D-alanine aminotransferase (SAOUHSC_01867), Staphylococcus aureus

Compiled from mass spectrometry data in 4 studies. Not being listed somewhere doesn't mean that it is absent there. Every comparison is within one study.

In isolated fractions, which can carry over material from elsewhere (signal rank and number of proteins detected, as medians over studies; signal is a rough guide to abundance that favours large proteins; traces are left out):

  cultured cells, culture medium; #120 of 800 (1 study)
  cultured cells, cell surface; #130 of 750 (1 study)

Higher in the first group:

  3.13 µM I16 vs DMSO, stationary phase — Staphylococcus aureus NCTC 8325 cultures in stationary growth phase — 1.7× (n=3)

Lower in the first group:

  monensin-resistant mutant 3 vs susceptible parent strain — Staphylococcus aureus USA300 JE2 strains grown in Mueller-Hinton broth — 1.4× (n=2)

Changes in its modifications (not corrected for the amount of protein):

  S14 phosphorylation (Q2FXI0): stp deletion vs wild type, both at pH 5.5 — Staphylococcus aureus NCTC 8325 cells — 1.8× lower (n=4)
  Y163 phosphorylation (Q2FXI0): stp deletion vs wild type — Staphylococcus aureus cultures exposed to acidic DMEM — 2.2× lower (n=4)